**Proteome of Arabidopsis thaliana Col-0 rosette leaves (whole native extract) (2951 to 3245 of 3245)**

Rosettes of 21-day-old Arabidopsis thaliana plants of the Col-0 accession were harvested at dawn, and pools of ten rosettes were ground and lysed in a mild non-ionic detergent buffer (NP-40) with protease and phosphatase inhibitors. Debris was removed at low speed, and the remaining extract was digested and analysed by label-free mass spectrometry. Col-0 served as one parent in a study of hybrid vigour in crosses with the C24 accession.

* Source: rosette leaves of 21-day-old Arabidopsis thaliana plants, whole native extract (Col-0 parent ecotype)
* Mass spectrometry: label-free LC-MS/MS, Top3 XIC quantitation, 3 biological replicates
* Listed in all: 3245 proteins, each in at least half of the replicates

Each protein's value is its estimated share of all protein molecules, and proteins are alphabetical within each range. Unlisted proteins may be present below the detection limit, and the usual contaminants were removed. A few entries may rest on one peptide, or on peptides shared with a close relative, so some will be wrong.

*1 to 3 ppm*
3BETAHSD/D1 (3beta-hydroxysteroid-dehydrogenase/decarboxylase isoform 1); AIG2LC (AIG2-like protein C); AL4 (PHD finger protein ALFIN-LIKE 4); ASB1 (Anthranilate synthase beta subunit 1, chloroplastic); At1g18250 (Thaumatin-like protein); At1g33811 (GDSL esterase/lipase At1g33811); At1g43190 (Polypyrimidine tract-binding protein homolog 3); At1g74320 (Probable choline kinase 2).
At2g30170 (Probable protein phosphatase 2C 26); At2g38710 (Uncharacterized protein At2g38710); At3g10130 (Heme-binding-like protein At3g10130, chloroplastic); At3g51250 (Senescence/dehydration-associated protein At3g51250); At4g32390 (Probable sugar phosphate/phosphate translocator At4g32390); At5g18800 (NADH dehydrogenase [ubiquinone] 1 alpha subcomplex subunit 8-B); ATS3A (Embryo-specific protein ATS3A); CDC25 (Dual specificity phosphatase Cdc25).
CER1 (Very-long-chain aldehyde decarbonylase CER1); CPK9 (Calcium-dependent protein kinase 9); CRK2 (Cysteine-rich receptor-like protein kinase 2); CRSP (CO(2)-response secreted protease); CYP71B28 (Cytochrome P450 71B28); CYP72A15 (Cytochrome P450 72A15); DMR6 (Protein DOWNY MILDEW RESISTANCE 6); DOT2 (SART-1 family protein DOT2).
DWF5 (7-dehydrocholesterol reductase); FEY (Dehydrogenase/reductase SDR family member FEY); FKBP20-1 (Peptidyl-prolyl cis-trans isomerase FKBP20-1); FKBP53 (Peptidyl-prolyl cis-trans isomerase FKBP53); FTSHI1 (Probable inactive ATP-dependent zinc metalloprotease FTSHI 1, chloroplastic); GAMMACAL1 (Gamma carbonic anhydrase-like 1, mitochondrial); GAUT11 (Hexosyltransferase GAUT11); GMII (Alpha-mannosidase 2).
GRH1 (GRR1-like protein 1); HDA19 (Histone deacetylase 19); HINT4 (Bifunctional adenosine 5'-phosphosulfate phosphorylase/adenylylsulfatase HINT4); HSP90-4 (Heat shock protein 90-4); ISCA (Iron-sulfur assembly protein IscA, chloroplastic); KIN12E (Kinesin-like protein KIN-12E); LARP1C (La-related protein 1C); LRX5 (Leucine-rich repeat extensin-like protein 5).
MFL1 (Protein MITOFERRINLIKE 1, chloroplastic); MT3 (Metallothionein-like protein 3); NCBP (Eukaryotic translation initiation factor NCBP); NIA1 (Nitrate reductase [NADH] 1); NRPA2 (DNA-directed RNA polymerase I subunit 2); NUP133 (Nuclear pore complex protein NUP133); NUP62 (Nuclear pore complex protein NUP62); PAD4 (Lipase-like PAD4).
PAI1 (N-(5'-phosphoribosyl)anthranilate isomerase 1, chloroplastic); POLD2 (DNA polymerase delta small subunit); PP2A1 (Serine/threonine-protein phosphatase PP2A-1 catalytic subunit); PRL1 (Protein pleiotropic regulatory locus 1); PSBP2 (Putative oxygen-evolving enhancer protein 2-2); RH22 (DEAD-box ATP-dependent RNA helicase 22); RIBA3 (Monofunctional riboflavin biosynthesis protein RIBA 3, chloroplastic); RPL3B (Large ribosomal subunit protein uL3m).
RPS15C (Small ribosomal subunit protein uS19y); SAC4 (Phosphoinositide phosphatase SAC4); SAE2 (SUMO-activating enzyme subunit 2); SEC13B (Protein transport protein SEC13 homolog B); SMC3 (Structural maintenance of chromosomes protein 3); SSL12 (Protein STRICTOSIDINE SYNTHASE-LIKE 12); STT3A (Dolichyl-diphosphooligosaccharide--protein glycosyltransferase subunit STT3A); TGD4 (Protein TRIGALACTOSYLDIACYLGLYCEROL 4, chloroplastic).
TIC22L (Protein TIC 22-like, chloroplastic); TIM44-2 (Mitochondrial import inner membrane translocase subunit TIM44-2); TTM3 (Triphosphate tunnel metalloenzyme 3); UPF2 (Regulator of nonsense transcripts UPF2); UXT3 (UDP-xylose transporter 3); XCT (Protein XAP5 CIRCADIAN TIMEKEEPER).

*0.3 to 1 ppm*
AED1 (Aspartyl protease AED1); AIG2C (Protein AIG2 C); AKRP (Ankyrin repeat domain-containing protein, chloroplastic); AL7 (PHD finger protein ALFIN-LIKE 7); ARF3 (ADP-ribosylation factor 3); ASHR2 (Histone-lysine N-methyltransferase ASHR2); At1g56140 (Probable LRR receptor-like serine/threonine-protein kinase At1g56140); At1g58280 (Phosphoglycerate mutase-like protein 2); At1g69090 (F-box protein At1g69090); At2g02160 (Zinc finger CCCH domain-containing protein 17); At2g29310 (Tropinone reductase homolog At2g29310); At2g34210 (Putative transcription elongation factor SPT5 homolog 2); At2g34810 (Berberine bridge enzyme-like 16); At3g04760 (Pentatricopeptide repeat-containing protein At3g04760, chloroplastic); At3g06530 (Uncharacterized protein At3g06530); At3g19950 (E3 ubiquitin-protein ligase RING1-like).
At3g52640/At3g52650 (Nicastrin); At3g61520 (Pentatricopeptide repeat-containing protein At3g61520, mitochondrial); At4g09580 (Uncharacterized membrane protein At4g09580); At4g27740 (Protein yippee-like At4g27740); At4g32285 (Probable clathrin assembly protein At4g32285); At5g14170 (SWI/SNF complex component SNF12 homolog); At5g15980 (Small ribosomal subunit protein mS81 (rPPR8)); At5g38670 (F-box/kelch-repeat protein At5g38670); At5g45160 (Protein ROOT HAIR DEFECTIVE 3 homolog 2); At5g47470 (WAT1-related protein At5g47470); At5g67130 (PI-PLC X domain-containing protein At5g67130); ATO (Splicing factor SF3a60 homolog); atpH (ATP synthase subunit c, chloroplastic); atpI (ATP synthase subunit a, chloroplastic); BGLU8 (Beta-glucosidase 8); BSK3 (Serine/threonine-protein kinase BSK3).
BSK8 (Serine/threonine-protein kinase BSK8); BSL2 (Serine/threonine-protein phosphatase BSL2); BSL3 (Serine/threonine-protein phosphatase BSL3); CBP60B (Calmodulin-binding protein 60 B); CCR4-3 (Carbon catabolite repressor protein 4 homolog 3); CCS1 (Cytochrome c biogenesis protein CCS1, chloroplastic); CDKC-2 (Cyclin-dependent kinase C-2); CID3 (Polyadenylate-binding protein-interacting protein 3); CYP76C1 (Cytochrome P450 76C1); DELTA-ADR (AP-3 complex subunit delta); DEX1 (Protein DEFECTIVE IN EXINE FORMATION 1); EC1.2 (Egg cell-secreted protein 1.2); EMB2001 (GTP-binding protein At2g22870); FAS1 (Chromatin assembly factor 1 subunit FAS1); FATA2 (Oleoyl-acyl carrier protein thioesterase 2, chloroplastic); FCLY (Farnesylcysteine lyase).
FER (Receptor-like protein kinase FERONIA); FPGS1 (Folylpolyglutamate synthase); FTSH9 (ATP-dependent zinc metalloprotease FTSH 9, chloroplastic); GAMMACAL2 (Gamma carbonic anhydrase-like 2, mitochondrial); GDPD5 (Glycerophosphodiester phosphodiesterase GDPD5); GGH3 (Probable gamma-glutamyl hydrolase 3); GHR1 (LRR receptor-like serine/threonine-protein kinase GHR1); GIP1 (GBF-interacting protein 1); GK3 (Guanylate kinase 3, chloroplastic); GLP10 (Germin-like protein subfamily 2 member 4); GNL1 (ARF guanine-nucleotide exchange factor GNL1); GOS12 (Golgi SNAP receptor complex member 1-2); GRP3S (Glycine-rich protein 3 short isoform); HAG2 (Histone acetyltransferase type B catalytic subunit); HO2 (Probable inactive heme oxygenase 2, chloroplastic); HPD (4-hydroxyphenylpyruvate dioxygenase).
IBR5 (Protein-tyrosine-phosphatase IBR5); ICR3 (Interactor of constitutive active ROPs 3); IDN2 (Protein INVOLVED IN DE NOVO 2); IPT9 (tRNA dimethylallyltransferase 9); IREH1 (Probable serine/threonine protein kinase IREH1); KAT1 (3-ketoacyl-CoA thiolase 1, peroxisomal); KMS1 (Vacuole membrane protein KMS1); LCAT1 (Lecithin-cholesterol acyltransferase-like 1); LCB1 (Long chain base biosynthesis protein 1); LIF2 (Heterogeneous nuclear ribonucleoprotein Q); LTP10 (Non-specific lipid-transfer protein 10); LTP4 (Non-specific lipid-transfer protein 4); MAMYB (Transcription factor MAMYB); MAP70.2 (Microtubule-associated protein 70-2); Mge1 (GrpE protein homolog 1, mitochondrial); MLO2 (MLO-like protein 2).
MOCS2 (Molybdopterin synthase catalytic subunit); MOR1 (Protein MOR1); MOS1 (Protein MODIFIER OF SNC1 1); MTERF8 (Transcription termination factor MTERF8, chloroplastic); MTK (Methylthioribose kinase); NAA25 (N-terminal acetyltransferase B complex auxiliary subunit NAA25); NAR1 (Protein NAR1); NDK4 (Nucleoside diphosphate kinase IV, chloroplastic/mitochondrial); NFYC4 (Nuclear transcription factor Y subunit C-4); NIFU4 (NifU-like protein 4, mitochondrial); NSN1 (Guanine nucleotide-binding protein-like NSN1); NTMC2T6.1 (C2 domain-containing protein At1g53590); NUDT16 (Nudix hydrolase 16, mitochondrial); NUDT23 (Nudix hydrolase 23, chloroplastic); P4H5 (Prolyl 4-hydroxylase 5); PAE5 (Pectin acetylesterase 5).
PCMP-H66 (Pentatricopeptide repeat-containing protein At2g15690, mitochondrial); PDV2 (Plastid division protein PDV2); PI4KA1 (Phosphatidylinositol 4-kinase alpha 1); PLC1 (Phosphoinositide phospholipase C 1); PLP2 (Patatin-like protein 2); PMAT1 (Phenolic glucoside malonyltransferase 1); PME34 (Probable pectinesterase/pectinesterase inhibitor 34); PME61 (Probable pectinesterase/pectinesterase inhibitor 61); PRA1E (PRA1 family protein E); PRP40B (Pre-mRNA-processing protein 40B); psaD1 (Photosystem I reaction center subunit II-1, chloroplastic); PTST (Protein PTST homolog 3, chloroplastic); PUB13 (U-box domain-containing protein 13); PUB41 (U-box domain-containing protein 41); PUX9 (Plant UBX domain-containing protein 9); RH21 (DEAD-box ATP-dependent RNA helicase 21).
RH24 (DEAD-box ATP-dependent RNA helicase 24); RH28 (DEAD-box ATP-dependent RNA helicase 28); RH51 (DEAD-box ATP-dependent RNA helicase 51); RLF (Cytochrome b5 domain-containing protein RLF); RPL17B (Large ribosomal subunit protein uL22y); RPP2C (Large ribosomal subunit protein P2x); RPS15D (Small ribosomal subunit protein uS19x); SCL30 (Serine/arginine-rich SC35-like splicing factor SCL30); SEC61G3 (Protein transport protein Sec61 subunit gamma-3); SH3P2 (SH3 domain-containing protein 2); SIS8 (Probable serine/threonine-protein kinase SIS8); SK2 (Shikimate kinase 2, chloroplastic); SMG7 (Nonsense-mediated mRNA decay factor SMG7); SPS3 (Solanesyl diphosphate synthase 3, chloroplastic/mitochondrial); SSL3 (Protein STRICTOSIDINE SYNTHASE-LIKE 3); SYD (Chromatin structure-remodeling complex protein SYD).
TERC (Thylakoid membrane protein TERC, chloroplastic); THIM (Hydroxyethylthiazole kinase); THO7B (THO complex subunit 7B); TIM14-1 (Mitochondrial import inner membrane translocase subunit TIM14-1); TOC132 (Translocase of chloroplast 132, chloroplastic); TOL2 (TOM1-like protein 2); TOR1 (Microtubule-associated protein TORTIFOLIA1); TPK1 (Thiamine pyrophosphokinase 1); TPS8 (Probable alpha,alpha-trehalose-phosphate synthase [UDP-forming] 8); TRX1 (Thioredoxin H1); UBC23 (Probable ubiquitin-conjugating enzyme E2 23); UEV1A (Ubiquitin-conjugating enzyme E2 variant 1A); UEV1B (Ubiquitin-conjugating enzyme E2 variant 1B); UGT71B7 (UDP-glycosyltransferase 71B7); UGT75B1 (UDP-glycosyltransferase 75B1); UPF3 (Regulator of nonsense transcripts UPF3).
VPS35C (Vacuolar protein sorting-associated protein 35C); VPS37-2 (Vacuolar protein-sorting-associated protein 37 homolog 2); VPS52 (Vacuolar protein sorting-associated protein 52 A); WAK1 (Wall-associated receptor kinase 1); XCP2 (Cysteine protease XCP2); XRN4 (5'-3' exoribonuclease 4); ZFWD2 (Zinc finger CCCH domain-containing protein 63).

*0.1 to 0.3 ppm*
AE7 (Protein AE7); AGD14 (Probable ADP-ribosylation factor GTPase-activating protein AGD14); ARASP2 (Probable membrane metalloprotease ARASP2, chloroplastic); At2g28720 (Histone H2B.3); At2g30105 (LRR repeats and ubiquitin-like domain-containing protein At2g30105); At2g34300 (Probable methyltransferase PMT25); At4g02290 (Endoglucanase 17); At4g14600 (Bet1-like protein At4g14600); At5g45510 (Probable disease resistance protein At5g45510); BETAC-AD (Beta-adaptin-like protein C).
BRIX1-1 (Ribosome biogenesis protein BRX1 homolog 1); CAR8 (Protein C2-DOMAIN ABA-RELATED 8); CRR3 (Probable NAD(P)H dehydrogenase subunit CRR3, chloroplastic); CSU2 (Protein COP1 SUPPRESSOR 2); DYW10 (Pentatricopeptide repeat-containing protein At4g16835, mitochondrial); FMOGS-OX4 (Flavin-containing monooxygenase FMO GS-OX4); GT-2 (Trihelix transcription factor GT-2); HGO (Homogentisate 1,2-dioxygenase); KELP (RNA polymerase II transcriptional coactivator KELP); LHT1 (Lysine histidine transporter 1).
MCM4 (DNA replication licensing factor MCM4); MES17 (Methylesterase 17); MYC2 (Transcription factor MYC2); PAM68 (Protein PAM68, chloroplastic); PIRL9 (Plant intracellular Ras-group-related LRR protein 9); RPL35D (Large ribosomal subunit protein uL29w); RPL36AA (Large ribosomal subunit protein eL42z/eL42y); SEC5B (Exocyst complex component SEC5B); SEU (Transcriptional corepressor SEUSS); SVR1 (Putative ribosomal large subunit pseudouridine synthase SVR1, chloroplastic).
TAF15 (Transcription initiation factor TFIID subunit 15); TOC90 (Translocase of chloroplast 90, chloroplastic); TOL4 (TOM1-like protein 4); TOM20-4 (Mitochondrial import receptor subunit TOM20-4); TOM6 (Mitochondrial import receptor subunit TOM6 homolog); TRZ4 (tRNAse Z TRZ4, mitochondrial); UBA2A (UBP1-associated protein 2A); WIT1 (WPP domain-interacting tail-anchored protein 1).

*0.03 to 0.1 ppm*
At2g22425 (Signal peptidase complex subunit 1); At5g06770 (Zinc finger CCCH domain-containing protein 52); At5g35735 (Cytochrome b561 and DOMON domain-containing protein At5g35735); BAG1 (BAG family molecular chaperone regulator 8, chloroplastic); ChiC (Class V chitinase); CPK1 (Calcium-dependent protein kinase 1); DDR4 (DDT domain-containing protein DDR4); DTX44 (Protein DETOXIFICATION 44, chloroplastic); FAO3 (Long-chain-alcohol oxidase FAO3); GPA1 (Guanine nucleotide-binding protein alpha-1 subunit); LOX6 (Lipoxygenase 6, chloroplastic); OPT3 (Oligopeptide transporter 3); PAH2 (Phosphatidate phosphatase PAH2); PCNA2 (Proliferating cell nuclear antigen 2); PSAD2 (Photosystem I reaction center subunit II-2, chloroplastic); RABA1D (Ras-related protein RABA1d); RBP47B (Polyadenylate-binding protein RBP47B); RRP44A (Exosome complex exonuclease RRP44 homolog A); SCC3 (Sister-chromatid cohesion protein 3); SDN3 (Small RNA degrading nuclease 3); WDL6 (Protein WVD2-like 6).

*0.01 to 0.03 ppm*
AAE13 (Malonate--CoA ligase); At1g07790 (Histone H2B.1); At2g45070 (Protein transport protein Sec61 subunit beta); ATE1 (Arginyl-tRNA--protein transferase 1); CYP95 (Peptidyl-prolyl cis-trans isomerase CYP95); RD22 (BURP domain protein RD22); RGTA1 (Geranylgeranyl transferase type-2 subunit alpha 1); SEOB (Protein SIEVE ELEMENT OCCLUSION B); SYP43 (Syntaxin-43).

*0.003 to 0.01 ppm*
HMGB3 (High mobility group B protein 3); KUA1 (Transcription factor KUA1); MED23 (Mediator of RNA polymerase II transcription subunit 23).

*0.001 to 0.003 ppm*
H2B (Histone H2B.6); RPL40A (Ubiquitin-ribosomal protein eL40z fusion protein).

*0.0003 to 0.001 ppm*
At5g59910 (Histone H2B.11).